CDC42EP5 – Cdc42 effector protein 5 in Homo sapiens

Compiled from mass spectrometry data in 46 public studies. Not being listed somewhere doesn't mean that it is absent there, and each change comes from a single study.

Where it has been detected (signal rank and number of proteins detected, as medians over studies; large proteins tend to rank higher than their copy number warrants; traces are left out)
* jejunal enteroids [no. 470 of 6700 (1 study)]
* jejunal mucosa [no. 1600 of 6400 (1 study)]
* small airway [no. 1300 of 2600 (1 study)]
* colorectal adenoma [no. 2100 of 5200 (2 studies, 1600 to 2600)]
* ovarian tumor [no. 2800 of 7300 (1 study)]
* endothelial colony forming cells [no. 3000 of 8300 (1 study)]
* aortic valve [no. 2000 of 3800 (1 study)]
* dermal fibroblasts [no. 2700 of 6300 (2 studies, 2300 to 3200)]
* blood outgrowth endothelial cells [no. 3300 of 8300 (1 study)]
* cartilage chondrocytes [no. 2000 of 3100 (1 study)]
* A2780 cells [no. 3200 of 7300 (3 studies, 2800 to 3600)]
* blastocyst [no. 3100 of 5800 (1 study)]
* urothelial cells (Homo sapiens with BK polyomavirus) [no. 3500 of 7500 (1 study)]
* urothelial cells [no. 3600 of 7500 (1 study)]
* HT-29 cells [no. 4100 of 9100 (3 studies, 4000 to 4700)]
* MCF-7 cells [no. 3800 of 7400 (5 studies, 3200 to 4900)]
* colorectal tumor [no. 4000 of 8000 (2 studies, 3200 to 4700)]
* enteroids [no. 3500 of 6300 (1 study)]
* embryonic stem cells [no. 4000 of 7200 (1 study)]
* aortic smooth muscle cells [no. 3400 of 5300 (1 study)]
* cardiac endothelial cells [no. 4400 of 8400 (1 study)]
* colon goblet cells [no. 4000 of 6800 (1 study)]
* skin organoid epidermis [no. 4100 of 7100 (1 study)]
* iPSC-derived myoblasts [no. 3700 of 5700 (1 study)]
* liver endothelial cells [no. 4600 of 8400 (1 study)]
* jejunal enterocytes [no. 4000 of 6200 (1 study)]
* lung endothelial cells [no. 4800 of 8500 (1 study)]
* HUVEC [no. 4800 of 8500 (1 study)]
* KM12 cells [no. 4300 of 6700 (1 study)]
* HFFF-TERT fibroblasts [no. 4400 of 7000 (1 study)]
* colon organoids [no. 4900 of 7500 (1 study)]
* kidney endothelial cells [no. 5400 of 8500 (1 study)]
* head and neck squamous cell carcinoma tumor [no. 5600 of 9200 (1 study)]
* HFFF-TERT fibroblasts (Homo sapiens with Vaccinia virus) [no. 5000 of 7200 (1 study)]
* brain endothelial cells [no. 5700 of 8500 (1 study)]
* aortic endothelial cells [no. 5700 of 8600 (1 study)]
* LS180 cells [no. 6800 of 11000 (1 study)]

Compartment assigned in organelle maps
* nucleus (UniProt gives endomembrane system and cytoplasm) [NCI-H1975 cells]

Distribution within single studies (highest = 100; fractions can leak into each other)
* large intestine cancer cell lines 100, prostate cancer cell lines 33, lung cancer cell lines 28, thyroid cancer cells 25, down to pleura cancer cell lines 22
* HCC1569 cells 100, SK-BR-3 cells 93, LCC2 cells 74, HCC1954 cells 52, down to HCC1187 cells 34
* HCC1419 cells 100, HCC1143 cells 65, CAL-51 cells 59, MCF7 cells 58, down to SUM149PT cells 42

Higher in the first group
* embryoid bodies differentiated from human hi12 iPSCs vs human hi12 induced pluripotent stem cells; embryoid bodies vs iPSCs: 1.4× (n=3)
* human IMR90 lung fibroblasts; replicative senescence vs proliferative cells: 1.8× (n=4)
* WHO grade I meningioma tumour tissue from patients; formalin-fixed paraffin-embedded vs fresh frozen preservation: quantified only in FFPE (n=8)
* formalin-fixed paraffin-embedded soft tissue sarcoma tumours from patients; synovial sarcoma vs undifferentiated pleomorphic sarcoma: 1.8× (n=8)

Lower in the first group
* adrenal gland tissue from children; adrenocortical tumour vs normal adrenal tissue: 3× (n=32)
* primary normal human bronchial epithelial cells (NHBE) grown in culture; SARS-CoV infection vs mock, both vehicle-treated: quantified only in mock vehicle (n=6)
* primary normal human bronchial epithelial cells (NHBE) grown in culture; SARS-CoV-2 infection vs mock, both vehicle-treated: quantified only in mock vehicle (n=6)
* human Calu-3 lung adenocarcinoma cells; alpha variant SARS-CoV-2 (7 days) vs not infected: 1.3× (n=3)
* human DLD-1 colorectal cancer cells; WEHI-092 (10 µM, 6 h) vs DMSO: 1.6× (n=5)
* human DLD-1 colorectal adenocarcinoma cells; WEHI-092 (6 h) vs DMSO: 1.6× (n=5)
* human induced pluripotent stem cells 201B7 vs human dermal fibroblasts HDF1388 in culture; iPSC 201B7 vs parental dermal fibroblasts: quantified only in Fibroblasts (n=3)
* human jejunal enteroids derived from adult stem cells; apical-out suspension culture vs Matrigel culture, both in differentiation medium for 6 days: 2.4× (n=4)
* human KM-12 colorectal cancer cells; 100 nM CG-428 (2 h) vs DMSO: 1.5× (n=3)
* human MCF7 breast cancer cells; tamoxifen-resistant (TAMR) vs parental, both serum-starved and unstimulated: 1.9× (n=3)
* human MCF7 breast cancer cells; long-term estrogen-deprived (LTED) cells in their own estrogen-free medium vs parental cells in normal medium: quantified only in parental (n=3)
* human MCF7 breast cancer cells; long-term estrogen deprivation vs parental regular medium: 5.8× (n=3)

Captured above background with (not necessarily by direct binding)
* StcE E447D mucin pull-downs from human Capan-2 pancreatic cancer cell lysate vs human Capan-2 pancreatic cancer cell lysate; StcE E447D pull-down vs unenriched lysate: 18× (n=3)

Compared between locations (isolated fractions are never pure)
* Homo sapiens; blood outgrowth endothelial cells vs umbilical vein endothelial cells, both untreated: 2.1× higher (n=3)